== TG 18:0_32:1 ==

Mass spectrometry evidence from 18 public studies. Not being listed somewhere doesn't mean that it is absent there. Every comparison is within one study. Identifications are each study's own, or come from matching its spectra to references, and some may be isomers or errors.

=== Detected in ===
* blood plasma (Homo sapiens)	4 studies
* liver (Mus musculus)	2 studies
* blood serum (Bos taurus)	1 study
* melanoma xenograft tumor (Homo sapiens with Mus musculus)	1 study
* blood serum (Homo sapiens)	1 study
* umbilical cord blood plasma (Homo sapiens)	1 study
* MCF-7 cells (Homo sapiens)	1 study
* T-47D cells (Homo sapiens)	1 study
* feces (Homo sapiens)	1 study
* A549 cells (Homo sapiens)	1 study
* T3M4 cells (Homo sapiens)	1 study
* bone marrow-derived macrophages (Mus musculus)	1 study
* liver tumor (Mus musculus)	1 study
* blood plasma (Mus musculus)	1 study
* pancreatic tumor cancer cells (Mus musculus)	1 study
* white adipose tissue (Myotis lucifugus)	1 study

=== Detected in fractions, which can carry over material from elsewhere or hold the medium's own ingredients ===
* SH-SY5Y cells, endolysosomes (Homo sapiens)	1 study

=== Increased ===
* long-chain triglyceride ketogenic diet vs control diet — plasma of mice bearing A375 human melanoma xenografts — 8.2× (n=11)
* LCT-MCT ketogenic diet vs control diet — plasma of mice bearing A375 human melanoma xenografts — 5.9× (n=10)
* long-chain triglyceride ketogenic diet vs control diet — plasma of mice bearing WM3000 human melanoma xenografts — 14× (n=12)
* LCT-MCT ketogenic diet vs control diet — plasma of mice bearing WM3000 human melanoma xenografts — 9.5× (n=12); this study has 3 more such comparisons
* acetylated LDL preload vs untreated — bone marrow-derived macrophages from male C57BL/6J mice — 5.6× (n=4)
* TLR2 ligand (48 h) vs untreated — bone marrow-derived macrophages from male C57BL/6J mice — 3.4× (n=4)
* TLR3 ligand (48 h) vs untreated — bone marrow-derived macrophages from male C57BL/6J mice — 20× (n=4)
* TLR4 ligand (48 h) vs untreated — bone marrow-derived macrophages from male C57BL/6J mice — 50× (n=4); this study has 6 more such comparisons
* TLR2 ligand (24 h) vs untreated — bone marrow-derived macrophages differentiated in culture from C57BL/6J mice — 1.7× (n=4)
* TLR4 ligand (24 h) vs untreated — bone marrow-derived macrophages differentiated in culture from C57BL/6J mice — 1.7× (n=4)
* TLR7 ligand (24 h) vs untreated — bone marrow-derived macrophages differentiated in culture from C57BL/6J mice — 1.6× (n=4)
* TLR9 ligand (24 h) vs untreated — bone marrow-derived macrophages differentiated in culture from C57BL/6J mice — 1.8× (n=4); this study has 5 more such comparisons
* TLR2 ligand (48 h) vs untreated, wild type — bone marrow-derived macrophages from C57BL/6J mice — 4.5× (n=4)
* TLR3 ligand (48 h) vs untreated, wild type — bone marrow-derived macrophages from C57BL/6J mice — 7.4× (n=3)
* TLR4 ligand (48 h) vs untreated, wild type — bone marrow-derived macrophages from C57BL/6J mice — 16× (n=4)
* TLR2 ligand (48 h) vs untreated, TRIF knockout — bone marrow-derived macrophages from C57BL/6J mice — 3.7× (n=4); this study has 2 more such comparisons
* TLR2 ligand (48 h) vs untreated — bone marrow-derived macrophages from C57BL/6J mice — 4.2× (n=4)
* TLR3 ligand (48 h) vs untreated — bone marrow-derived macrophages from C57BL/6J mice — 21× (n=4)
* TLR4 ligand (48 h) vs untreated — bone marrow-derived macrophages from C57BL/6J mice — 20× (n=4)
* TLR7 ligand (48 h) vs untreated — bone marrow-derived macrophages from C57BL/6J mice — 17× (n=4); this study has 2 more such comparisons
* interferon-beta vs untreated — bone marrow-derived macrophages from C57BL/6J mice, wild-type — 1.7× (n=4)
* interferon-gamma vs untreated — bone marrow-derived macrophages from C57BL/6J mice, wild-type — 1.7× (n=4)
* TLR3 ligand vs untreated — bone marrow-derived macrophages from C57BL/6J mice, wild-type — 6.5× (n=4)
* TLR4 ligand vs untreated — bone marrow-derived macrophages from C57BL/6J mice, wild-type — 7.9× (n=4); this study has 4 more such comparisons
* high fat diet vs control diet, both PBS injected — liver of adult male C57BL/6N mice — 8.9× (n=4)
* chronic 10% CCl4 vs olive oil control — liver of adult male mice — 2.2× (n=6)
* giredestrant (2 days) vs DMSO — human MCF-7 breast cancer cells — 1.6× (n=4)
* giredestrant (7 days) vs DMSO — human MCF-7 breast cancer cells — 1.6× (n=4)
* giredestrant (1 nM, 7 days) vs DMSO — human MCF-7 breast cancer cells — 1.9× (n=4)
* palbociclib (200 nM, 7 days) vs DMSO — human MCF-7 breast cancer cells — 1.8× (n=4)
* giredestrant plus palbociclib (7 days) vs DMSO — human MCF-7 breast cancer cells — 4× (n=4)

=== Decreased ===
* doxycycline vs no doxycycline, luciferase construct — human A549 lung cancer cells with doxycycline-inducible NRF2 shRNA and rescue construct — 1.7× (n=4)
* giredestrant (1 nM, 7 days) vs DMSO — human T-47D breast cancer cells — 1.6× (n=4)
* giredestrant plus palbociclib (7 days) vs DMSO — human T-47D breast cancer cells — 1.8× (n=4)